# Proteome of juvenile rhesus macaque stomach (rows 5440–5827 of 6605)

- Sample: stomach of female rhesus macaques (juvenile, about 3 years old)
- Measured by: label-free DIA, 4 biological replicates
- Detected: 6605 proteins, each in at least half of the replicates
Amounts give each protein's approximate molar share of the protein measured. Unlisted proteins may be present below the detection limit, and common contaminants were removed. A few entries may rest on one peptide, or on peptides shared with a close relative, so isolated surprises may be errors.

- CAMK1 calcium/calmodulin-dependent protein kinase	3.4 ppm
- NFIA Nuclear factor 1	3.4 ppm
- NDUFAF4 NADH dehydrogenase [ubiquinone] 1 alpha subcomplex assembly factor 4	3.4 ppm
- MED1 Mediator of RNA polymerase II transcription subunit 1	3.3 ppm
- WDR55 WD repeat-containing protein 55	3.3 ppm
- TEX10 Testis expressed 10	3.3 ppm
- DPH1 2-(3-amino-3-carboxypropyl)histidine synthase subunit 1	3.3 ppm
- INTS11 Integrator complex subunit 11	3.3 ppm, found in 3 of 4
- MON1B Vacuolar fusion protein MON1 homolog	3.3 ppm
- SCAMP5 Secretory carrier-associated membrane protein	3.3 ppm
- TBXAS1 Thromboxane-A synthase	3.3 ppm
- GNAZ Guanine nucleotide-binding protein G(z) subunit alpha	3.3 ppm, found in 3 of 4
- EGK_09800 Putative ribosome-binding factor A, mitochondrial	3.3 ppm, found in 3 of 4
- G7MMD5	3.3 ppm
- A0A1D5Q1T0	3.3 ppm, found in 3 of 4
- W5QVR7 Complement factor H-related 3-like protein	3.3 ppm
- FAM107B Family with sequence similarity 107 member B	3.3 ppm
- TERF2 Telomeric repeat-binding factor 2	3.3 ppm
- RABGEF1 Rab5 GDP/GTP exchange factor	3.3 ppm
- HEATR1 HEAT repeat-containing protein 1	3.3 ppm
- EGK_18884 Ankyrin-1	3.3 ppm
- EGK_21410 HEAT repeat-containing protein 6	3.3 ppm
- PDCL Phosducin-like protein	3.3 ppm
- BCR BCR activator of RhoGEF and GTPase	3.3 ppm
- A0A1D5RGV2 Ig-like domain-containing protein	3.3 ppm, found in 2 of 4
- HECA Hdc homolog, cell cycle regulator	3.3 ppm
- LSG1 Large subunit GTPase 1 homolog	3.3 ppm
- EGK_10561 Potassium channel subfamily K member	3.3 ppm
- EGK_06180 Intrinsic factor	3.3 ppm
- EGK_08372 Cytokine receptor-like factor 3	3.3 ppm
- EGK_14326 Retinoic acid receptor responder protein 2	3.3 ppm
- EGK_04714 Partitioning defective 3 homolog B	3.3 ppm
- ZC2HC1A Zinc finger C2HC domain-containing protein 1A	3.3 ppm
- GTF3C1 Ral transcription factor IIIC subunit 1	3.3 ppm
- A0A1D5RAD9	3.3 ppm
- ERBB2 Receptor protein-tyrosine kinase	3.3 ppm
- EGK_00269 pancreatic elastase II	3.3 ppm, found in 3 of 4
- F7G890	3.3 ppm
- F1D887 Anti-quaternary epitope monoclonal antibody heavy chain	3.3 ppm, found in 3 of 4
- ABCB4 ATP binding cassette subfamily B member 4	3.3 ppm
- DMWD non-specific serine/threonine protein kinase	3.3 ppm, found in 2 of 4
- RPTOR Regulatory-associated protein of mTOR	3.3 ppm
- NOP16 Nucleolar protein 16	3.3 ppm
- WDR45 WD repeat domain phosphoinositide-interacting protein 4	3.3 ppm
- F7DGV0	3.3 ppm
- PXDC1 PX domain containing 1	3.3 ppm
- F6V3D8	3.3 ppm
- EXOSC5 Exosome complex component RRP46	3.3 ppm
- VAV2 Guanine nucleotide exchange factor VAV2	3.3 ppm
- RAB12 Ras-related protein Rab-12	3.3 ppm
- OTUD7B OTU domain-containing protein 7B	3.3 ppm
- AQP4 Aquaporin-4	3.3 ppm, found in 2 of 4
- BTAF1 B-TFIID TATA-box binding protein associated factor 1	3.3 ppm
- EGK_03028 MICAL-like protein 1	3.3 ppm
- EHBP1L1 EH domain binding protein 1 like 1	3.3 ppm
- HEATR3 HEAT repeat-containing protein 3	3.3 ppm
- KIF21A Kinesin-like protein KIF21A	3.2 ppm
- A0A1D5R1G4	3.2 ppm
- GLMN Glomulin, FKBP associated protein	3.2 ppm
- THNSL1 Threonine synthase-like 1	3.2 ppm
- GDPGP1 GDP-D-glucose phosphorylase 1	3.2 ppm
- EGK_07544 Reversion-inducing cysteine-rich protein with Kazal motifs	3.2 ppm
- NDST1 N-deacetylase and N-sulfotransferase 1	3.2 ppm
- ZFP91 E3 ubiquitin-protein ligase ZFP91	3.2 ppm, found in 3 of 4
- INTS6 Integrator complex subunit 6	3.2 ppm
- ZMYND8 Zinc finger MYND-type containing 8	3.2 ppm
- EGK_11528 Acyl-coenzyme A oxidase	3.2 ppm
- FSTL1 Follistatin-related protein 1	3.2 ppm
- TMEM238 Transmembrane protein 238	3.2 ppm, found in 3 of 4
- SUSD2 Sushi domain containing 2	3.2 ppm
- AS3MT Arsenite methyltransferase	3.2 ppm, found in 3 of 4
- F6ZD87 Interferon-induced transmembrane protein 3	3.2 ppm
- A0A1D5Q208	3.2 ppm
- ARRDC1 Arrestin domain-containing protein 1	3.2 ppm
- PDK2 Protein-serine/threonine kinase	3.2 ppm, found in 3 of 4
- RTL10 G protein subunit beta 1 like	3.2 ppm
- TC2N Tandem C2 domains, nuclear	3.2 ppm, found in 3 of 4
- ZC3H13 Zinc finger CCCH-type containing 13	3.2 ppm
- IRF3 Interferon regulatory factor 3	3.2 ppm
- PPP6R2 Protein phosphatase 6 regulatory subunit 2	3.2 ppm
- F6TPI1	3.2 ppm
- PUS7 Pseudouridylate synthase 7 homolog	3.2 ppm
- PARD3 Partitioning defective 3 homolog	3.2 ppm
- VIP VIP peptides isoform 1 preproprotein	3.2 ppm, found in 3 of 4
- A0A1D5Q9E7	3.2 ppm, found in 3 of 4
- EGK_19798 Solute carrier family 25 member 16	3.2 ppm, found in 3 of 4
- F5A875 High affinity immunoglobulin gamma Fc receptor I	3.2 ppm
- MTMR4 phosphatidylinositol-3,5-bisphosphate 3-phosphatase	3.2 ppm
- VIRMA Vir like m6A methyltransferase associated	3.2 ppm
- EGK_00225 Serine/threonine-protein kinase mTOR	3.2 ppm
- F6W8Q9	3.2 ppm, found in 3 of 4
- TAF6 Transcription initiation factor TFIID subunit 6	3.2 ppm
- TRRAP Transformation/transcription domain associated protein	3.2 ppm
- TOE1 Target of EGR1 protein 1	3.2 ppm
- G7MS36	3.2 ppm
- STYXL1 Serine/threonine/tyrosine interacting like 1	3.2 ppm
- CALHM5 Calcium homeostasis modulator family member 5	3.2 ppm
- APOBEC2 mRNA(cytosine(6666)) deaminase	3.2 ppm
- ADAM17 Disintegrin and metalloproteinase domain-containing protein 17	3.2 ppm
- BUD23 18S rRNA (guanine-N(7))-methyltransferase	3.2 ppm
- GBA2 Non-lysosomal glucosylceramidase	3.2 ppm, found in 3 of 4
- PTEN Phosphatidylinositol 3,4,5-trisphosphate 3-phosphatase and dual-specificity protein phosphatase PTEN	3.2 ppm
- A0A1D5QHC6	3.2 ppm, found in 3 of 4
- A0A1D5R071	3.2 ppm
- NT5C3B 5'-nucleotidase	3.2 ppm
- A0A1D5QRK1	3.2 ppm
- F6WN61	3.2 ppm, found in 2 of 4
- GRK6 G protein-coupled receptor kinase	3.2 ppm
- SMYD3 Histone-lysine N-methyltransferase SMYD3	3.2 ppm
- TMEM201 Transmembrane protein 201	3.1 ppm
- CFAP36 Cilia- and flagella-associated protein 36	3.1 ppm, found in 3 of 4
- PPL Periplakin	3.1 ppm
- MAP6 Microtubule-associated protein 6 isoform 2	3.1 ppm, found in 3 of 4
- CYB5R2 NADH-cytochrome b5 reductase	3.1 ppm
- EXD2 Exonuclease 3'-5' domain-containing protein 2	3.1 ppm
- CRACR2B Calcium release activated channel regulator 2B	3.1 ppm
- MTMR14 Myotubularin related protein 14	3.1 ppm
- GPALPP1 GPALPP motifs-containing protein 1	3.1 ppm
- EGK_21211 Stromelysin-3	3.1 ppm
- PHKA2 Phosphorylase b kinase regulatory subunit	3.1 ppm
- EGK_06328 Tetraspanin	3.1 ppm, found in 2 of 4
- RB1 Retinoblastoma-associated protein	3.1 ppm
- NECAP1 Adaptin ear-binding coat-associated protein 1	3.1 ppm
- CRISPLD2 Cysteine rich secretory protein LCCL domain containing 2	3.1 ppm
- SERINC1 Serine incorporator 1	3.1 ppm, found in 3 of 4
- SSU72 RNA polymerase II subunit A C-terminal domain phosphatase SSU72	3.1 ppm
- MGAT5 alpha-1,6-mannosyl-glycoprotein 6-beta-N-acetylglucosaminyltransferase	3.1 ppm
- NOXO1 NADPH oxidase organizer 1	3.1 ppm, found in 3 of 4
- FGD3 FYVE, RhoGEF and PH domain-containing protein 3	3.1 ppm, found in 3 of 4
- F7DG40	3.1 ppm
- MKI67 Marker of proliferation Ki-67	3.1 ppm
- RMDN2 Regulator of microtubule dynamics protein 2	3.1 ppm
- TATDN1 Deoxyribonuclease TATDN1	3.1 ppm
- F7FGK6	3.1 ppm
- MDC1 Mediator of DNA damage checkpoint 1	3.1 ppm
- A0A1D5R1Q6	3.1 ppm, found in 2 of 4
- LTBP2 Latent-transforming growth factor beta-binding protein 2	3.1 ppm
- F7HAV2	3.1 ppm
- A0A1D5RFZ9	3.1 ppm
- PNPLA6 lysophospholipase	3.1 ppm
- EGK_13748 Large ribosomal subunit protein bL32m	3.1 ppm, found in 3 of 4
- RAPH1 Ras association (RalGDS/AF-6) and pleckstrin homology domains 1	3.1 ppm, found in 3 of 4
- PIGK GPI-anchor transamidase	3.1 ppm
- NAA30 N-alpha-acetyltransferase 30	3.1 ppm, found in 3 of 4
- CIR1 Corepressor interacting with RBPJ, CIR1	3.1 ppm, found in 3 of 4
- FAM160B1 Protein FAM160B1 isoform a	3.1 ppm
- SLC15A3 Solute carrier family 15 member 3	3.1 ppm, found in 3 of 4
- CCS Copper chaperone for superoxide dismutase	3.1 ppm, found in 3 of 4
- A0A1D5QKS0	3.1 ppm
- FHIT Bis(5'-adenosyl)-triphosphatase	3.1 ppm, found in 3 of 4
- EHBP1 EH domain binding protein 1	3.1 ppm, found in 3 of 4
- LAT2 Linker for activation of T cells family member 2	3 ppm, found in 3 of 4
- ZNRF2 E3 ubiquitin-protein ligase ZNRF2	3 ppm
- A0A1D5QM15	3 ppm
- CXCL17 C-X-C motif chemokine ligand 17	3 ppm, found in 2 of 4
- GDAP2 Ganglioside-induced differentiation-associated protein 2	3 ppm
- A0A1D5Q7T7	3 ppm
- VTI1A Vesicle transport through interaction with t-SNAREs homolog 1A	3 ppm
- HEATR5B HEAT repeat-containing protein 5B	3 ppm
- MFSD4A Major facilitator superfamily domain-containing protein 4A	3 ppm, found in 3 of 4
- CA8 Carbonic anhydrase	3 ppm
- SYNJ1 Synaptojanin-1	3 ppm
- TM7SF2 Delta(14)-sterol reductase TM7SF2	3 ppm
- POGZ Pogo transposable element with ZNF domain	3 ppm
- RFC1 Replication factor C subunit 1	3 ppm
- CASKIN2 CASK interacting protein 2	3 ppm, found in 3 of 4
- A0A1D5R689	3 ppm, found in 3 of 4
- TNFAIP8L3 TNF alpha induced protein 8 like 3	3 ppm, found in 2 of 4
- RAPGEF1 CRK SH3-binding GNRP	3 ppm
- PDS5A PDS5 cohesin associated factor A	3 ppm
- FRYL FRY like transcription coactivator	3 ppm
- EMB Embigin	3 ppm
- SLC25A15 Mitochondrial ornithine transporter 1	3 ppm, found in 3 of 4
- MAFF MAF bZIP transcription factor F	3 ppm, found in 2 of 4
- CEMIP2 hyaluronoglucosaminidase	3 ppm
- RIPK3 Receptor-interacting serine/threonine-protein kinase 3	3 ppm
- EXOSC10 Exosome complex component 10	3 ppm
- LBP Lipopolysaccharide-binding protein	3 ppm
- ARHGEF11 Rho guanine nucleotide exchange factor 11	3 ppm
- PAXX PAXX non-homologous end joining factor	3 ppm
- A0A1D5QW18	3 ppm, found in 2 of 4
- SIPA1L3 Signal induced proliferation associated 1 like 3	3 ppm
- EEF2K Eukaryotic elongation factor 2 kinase	3 ppm
- SNX30 Sorting nexin-30	3 ppm
- MBLAC2 Acyl-coenzyme A thioesterase MBLAC2	3 ppm
- TLE1 TLE family member 1, transcriptional corepressor	3 ppm, found in 2 of 4
- ROGDI Protein rogdi homolog	3 ppm
- RB1CC1 RB1-inducible coiled-coil protein 1	3 ppm, found in 3 of 4
- F7GTZ5	3 ppm
- CADPS2 Calcium dependent secretion activator 2	3 ppm
- A0A1D5R724	3 ppm
- CAPN7 Calpain-7	3 ppm
- MMP9 Matrix metalloproteinase-9	3 ppm
- CAMSAP3 Calmodulin-regulated spectrin-associated protein 3 isoform 2	3 ppm
- A0A1D5QEQ2	3 ppm
- EGK_05529 DNA-directed RNA polymerase subunit	3 ppm
- IRF2BP1 Interferon regulatory factor 2-binding protein 1	3 ppm
- POLD2 DNA polymerase delta subunit 2	3 ppm
- A0A1D5RCC9	3 ppm, found in 3 of 4
- EGK_00246 UBA domain-containing protein	2.9 ppm
- DENND4C DENN domain containing 4C	2.9 ppm
- ATG101 Autophagy-related protein 101	2.9 ppm
- EGK_11415 Phosphatidate cytidylyltransferase, mitochondrial	2.9 ppm, found in 3 of 4
- SPG11 SPG11 vesicle trafficking associated, spatacsin	2.9 ppm
- TNPO2 Transportin 2	2.9 ppm
- MED23 Mediator of RNA polymerase II transcription subunit 23	2.9 ppm
- CRACR2A Calcium release activated channel regulator 2A	2.9 ppm, found in 3 of 4
- GPATCH11 G patch domain-containing protein 11	2.9 ppm
- P4HA2 procollagen-proline 4-dioxygenase	2.9 ppm
- NOP10 H/ACA ribonucleoprotein complex subunit 3	2.9 ppm
- EGK_12924 Probable RNA polymerase II nuclear localization protein SLC7A6OS	2.9 ppm, found in 3 of 4
- EGK_18301 Protein PALS1	2.9 ppm
- F7CVX8	2.9 ppm, found in 2 of 4
- IL4I1 Amine oxidase	2.9 ppm, found in 3 of 4
- TNK1 Non-receptor tyrosine-protein kinase TNK1	2.9 ppm
- PWP2 Periodic tryptophan protein 2 homolog	2.9 ppm
- ALOX5 Polyunsaturated fatty acid 5-lipoxygenase	2.9 ppm
- TXNDC11 Thioredoxin domain containing 11	2.9 ppm
- EGK_09083 Amino acid transporter transmembrane domain-containing protein	2.9 ppm
- A0A1D5QQA0	2.9 ppm
- DTX2 E3 ubiquitin-protein ligase	2.9 ppm
- RHOF Ras homolog family member F, filopodia associated	2.9 ppm
- LOC719082 FAM21/CAPZIP domain-containing protein	2.9 ppm
- TRAF2 TNF receptor-associated factor	2.9 ppm
- PRMT3 Protein arginine N-methyltransferase 3	2.9 ppm
- A0A1D5QRS6	2.9 ppm
- EGK_02797 tRNA (uracil-5-)-methyltransferase homolog A	2.9 ppm, found in 3 of 4
- ATXN2 Ataxin 2	2.9 ppm
- FAM120B Constitutive coactivator of peroxisome proliferator-activated receptor gamma	2.9 ppm
- PLA2G4A Phospholipase A2	2.9 ppm
- CAMP Cathelicidin antimicrobial peptide	2.9 ppm, found in 2 of 4
- GLOD5 Glyoxalase domain-containing protein 5	2.9 ppm
- PI4K2A 4-hydroxy-2-oxoglutarate aldolase, mitochondrial	2.9 ppm
- EGK_18415 Maleylacetoacetate isomerase	2.8 ppm, found in 2 of 4
- WDR36 WD repeat domain 36	2.8 ppm
- FBXO3 F-box only protein 3	2.8 ppm
- FAM83E Family with sequence similarity 83 member E	2.8 ppm
- BRAP BRCA1-associated protein	2.8 ppm, found in 2 of 4
- A0A1D5RGN3	2.8 ppm
- DST Dystonin	2.8 ppm
- CEP170B Centrosomal protein 170B	2.8 ppm
- TRMU Mitochondrial tRNA-specific 2-thiouridylase 1	2.8 ppm
- PLXNA2 Plexin-A2	2.8 ppm
- PRUNE2 Protein prune homolog 2	2.8 ppm, found in 3 of 4
- GPC1 Glypican-1	2.8 ppm, found in 3 of 4
- LRRC8A Volume-regulated anion channel subunit LRRC8A	2.8 ppm
- EGK_17965 Rho guanine nucleotide exchange factor 40	2.8 ppm
- BCL10 B-cell lymphoma/leukemia 10	2.8 ppm
- PPFIBP2 PPFIA binding protein 2	2.8 ppm
- UBE2V1 Ubiquitin conjugating enzyme E2 V1	2.8 ppm, found in 3 of 4
- FAM98C Family with sequence similarity 98 member C	2.8 ppm, found in 3 of 4
- MRPL10 Large ribosomal subunit protein uL10m	2.8 ppm
- PRTFDC1 Hypoxanthine phosphoribosyltransferase	2.8 ppm
- KHDRBS3 KH RNA binding domain containing, signal transduction associated 3	2.8 ppm, found in 3 of 4
- DPH2 2-(3-amino-3-carboxypropyl)histidine synthase subunit 2	2.8 ppm
- ZC3H4 Zinc finger CCCH domain-containing protein 4	2.8 ppm
- EGK_21107 FAM50A/XAP5 C-terminal domain-containing protein	2.8 ppm
- A0A1D5R0J5	2.8 ppm
- A0A1D5QK01	2.8 ppm, found in 2 of 4
- CHAMP1 Chromosome alignment-maintaining phosphoprotein 1	2.8 ppm
- NBL1 Neuroblastoma suppressor of tumorigenicity 1	2.8 ppm
- CD248 Endosialin	2.8 ppm, found in 3 of 4
- QTRT2 Queuine tRNA-ribosyltransferase accessory subunit 2	2.8 ppm, found in 3 of 4
- NF1 Neurofibromin	2.8 ppm
- EGK_01094 Probable ATP-dependent RNA helicase DDX20	2.8 ppm, found in 3 of 4
- TTC7B Tetratricopeptide repeat protein 7B	2.8 ppm
- WDFY4 WDFY family member 4	2.8 ppm, found in 3 of 4
- WDR47 WD repeat domain 47	2.8 ppm
- A0A1D5R074	2.8 ppm
- A0A1D5QMD8	2.8 ppm
- LIMD2 LIM domain containing 2	2.8 ppm, found in 3 of 4
- PPP2R5B Serine/threonine-protein phosphatase 2A 56 kDa regulatory subunit	2.8 ppm
- F7GEI0	2.8 ppm
- BTN3A3 RING-type E3 ubiquitin transferase	2.8 ppm
- PGPEP1 Pyroglutamyl-peptidase I	2.7 ppm
- A0A1D5QGK1	2.7 ppm
- A0A1D5QS87	2.7 ppm
- F7ESS2	2.7 ppm
- CDC42BPG Serine/threonine-protein kinase MRCK gamma	2.7 ppm, found in 3 of 4
- EGK_13943 Peroxisomal ATPase PEX1	2.7 ppm
- STK3 Serine/threonine-protein kinase 3	2.7 ppm
- TRMT5 tRNA (guanine(37)-N1)-methyltransferase	2.7 ppm
- IGFBP4 Insulin-like growth factor-binding protein 4	2.7 ppm
- ARIH2 RBR-type E3 ubiquitin transferase	2.7 ppm
- IPO13 Importin-13	2.7 ppm
- RABGAP1L Rab GTPase-activating protein 1-like	2.7 ppm
- EGK_09382 Bis(monoacylglycero)phosphate synthase CLN5	2.7 ppm
- UTP20 UTP20 small subunit processome component	2.7 ppm
- EGK_08023 Sedoheptulokinase	2.7 ppm, found in 3 of 4
- MAD1L1 Mitotic spindle assembly checkpoint protein MAD1	2.7 ppm
- A0A1D5RAZ0	2.7 ppm
- LRIG1 Leucine rich repeats and immunoglobulin like domains 1	2.7 ppm
- CDK4 Cyclin-dependent kinase 4	2.7 ppm
- RHPN2 Rhophilin-2	2.7 ppm
- CRTAP Cartilage-associated protein	2.7 ppm
- TGFBRAP1 Transforming growth factor beta receptor associated protein 1	2.7 ppm
- FASTKD5 FAST kinase domains 5	2.7 ppm, found in 3 of 4
- DNMBP Dynamin-binding protein	2.7 ppm
- FMNL3 Formin-like protein 3 isoform 1	2.7 ppm
- F7EX02	2.7 ppm
- MANBA Beta-mannosidase	2.7 ppm, found in 3 of 4
- CD37 Tetraspanin	2.7 ppm, found in 2 of 4
- UXS1 UDP-glucuronic acid decarboxylase 1	2.7 ppm, found in 3 of 4
- A0A1D5R1E8	2.7 ppm, found in 3 of 4
- F6V9N7	2.7 ppm, found in 2 of 4
- F7GHV7	2.7 ppm
- F7G329	2.7 ppm
- UPF3B UPF3B regulator of nonsense mediated mRNA decay	2.7 ppm
- A0A1D5QCF9	2.7 ppm
- EGK_08126 Transmembrane protein 102	2.7 ppm, found in 3 of 4
- F6TB74	2.7 ppm, found in 3 of 4
- METTL9 Methyltransferase 9, His-X-His N1(pi)-histidine	2.7 ppm, found in 3 of 4
- DCAF5 DDB1 and CUL4 associated factor 5	2.7 ppm
- FYTTD1 UAP56-interacting factor	2.7 ppm
- A0A1D5RDI2	2.7 ppm
- TWSG1 Twisted gastrulation BMP signaling modulator 1	2.7 ppm, found in 3 of 4
- EGK_02187 Tyrosine-protein kinase	2.7 ppm
- PLCB4 1-phosphatidylinositol 4,5-bisphosphate phosphodiesterase	2.7 ppm
- MOV10 RNA helicase	2.7 ppm
- A0A1D5Q7W8	2.6 ppm, found in 3 of 4
- F6SDL4	2.6 ppm
- Mamu-DQB1 MHC class II protein	2.6 ppm, found in 3 of 4
- F7GYP6	2.6 ppm
- A0A1D5Q3X8	2.6 ppm
- A0A1D5RGF6	2.6 ppm, found in 3 of 4
- EGK_20396 Uncharacterized protein	2.6 ppm
- EGK_15697 Ovarian zinc finger protein	2.6 ppm
- PLIN1 Perilipin	2.6 ppm, found in 3 of 4
- F7H529	2.6 ppm
- C4BPB Complement component 4 binding protein beta	2.6 ppm, found in 3 of 4
- RASA3 Ras GTPase-activating protein 3	2.6 ppm
- EGK_08185 Netrin-1	2.6 ppm, found in 3 of 4
- SOS1 SOS Ras/Rac guanine nucleotide exchange factor 1	2.6 ppm
- RGS3 Regulator of G-protein signaling 3	2.6 ppm, found in 2 of 4
- A0A1D5RI04	2.6 ppm
- METTL1 tRNA (guanine-N(7)-)-methyltransferase	2.6 ppm, found in 3 of 4
- EGK_06428 Protein SPT2 homolog	2.6 ppm, found in 2 of 4
- A0A1D5R515	2.6 ppm, found in 3 of 4
- ZNF598 RING-type E3 ubiquitin transferase	2.6 ppm, found in 3 of 4
- SCN9A Sodium channel protein	2.6 ppm
- A0A1D5R789	2.6 ppm, found in 3 of 4
- SULT1A3 Sulfotransferase	2.6 ppm, found in 2 of 4
- LTC4S Leukotriene C4 synthase	2.6 ppm, found in 2 of 4
- SYN1 Synapsin-1	2.6 ppm, found in 3 of 4
- WAPL Wings apart-like protein homolog	2.6 ppm
- F7HC02	2.6 ppm
- INTS4 Integrator complex subunit 4	2.6 ppm
- A0A1D5Q759	2.6 ppm, found in 3 of 4
- DCP1A 5'-(N(7)-methylguanosine 5'-triphospho)-[mRNA] hydrolase	2.6 ppm
- A0A1D5QEQ1	2.6 ppm, found in 3 of 4
- F6W1N3	2.6 ppm, found in 3 of 4
- RIN1 Ras and Rab interactor 1	2.6 ppm
- EGK_20633 Histone deacetylase	2.6 ppm
- A0A1D5QSW9	2.6 ppm
- NUMBL NUMB like endocytic adaptor protein	2.6 ppm, found in 2 of 4
- H9Z3K0	2.6 ppm
- F7GUZ8	2.6 ppm, found in 3 of 4
- A0A1D5Q3R7	2.6 ppm, found in 3 of 4
- GABPA GA-binding protein alpha chain	2.6 ppm
- KPTN Kaptin, actin binding protein	2.6 ppm
- A0A1D5QJZ0	2.5 ppm
- OTUD4 OTU domain-containing protein 4	2.5 ppm
- EGK_15199 E3 ubiquitin-protein ligase HACE1	2.5 ppm
- EGK_13544 Solute carrier family 12 member 9	2.5 ppm
- C4B Complement C4-B preproprotein	2.5 ppm, found in 2 of 4
- ASMTL N-acetylserotonin O-methyltransferase-like protein isoform 1	2.5 ppm
- A0A1D5QV99	2.5 ppm
- EGK_20104 PDZ domain-containing protein 8	2.5 ppm, found in 3 of 4
- EGK_17525 Paracingulin	2.5 ppm
- F7B194	2.5 ppm
- F6Z7B1	2.5 ppm, found in 3 of 4
- A0A1D5QIR0	2.5 ppm
- ARMC9 LisH domain-containing protein ARMC9	2.5 ppm
- EGK_17997 Ig-like domain-containing protein	2.5 ppm, found in 3 of 4
- A0A1D5Q086 Cap binding complex dependent translation initiation factor	2.5 ppm, found in 3 of 4
- COX20 Cytochrome c oxidase assembly protein COX20, mitochondrial	2.5 ppm, found in 3 of 4
- WDR43 WD repeat-containing protein 43	2.5 ppm
- A0A1D5RJY7	2.5 ppm, found in 2 of 4
- RTN1 Reticulon	2.5 ppm
- HIRA Protein HIRA	2.5 ppm, found in 3 of 4
- ADHFE1 Hydroxyacid-oxoacid transhydrogenase, mitochondrial	2.5 ppm
- DUSP22 JNK pathway associated phosphatase	2.5 ppm, found in 3 of 4
- PANK1 pantothenate kinase	2.5 ppm, found in 3 of 4
- UPRT Uracil phosphoribosyltransferase homolog	2.5 ppm, found in 3 of 4
- CCDC97 Coiled-coil domain containing 97	2.5 ppm
- F6REV4	2.5 ppm
- LRRC32 Transforming growth factor beta activator LRRC32	2.5 ppm
- A0A1D5QHF6	2.5 ppm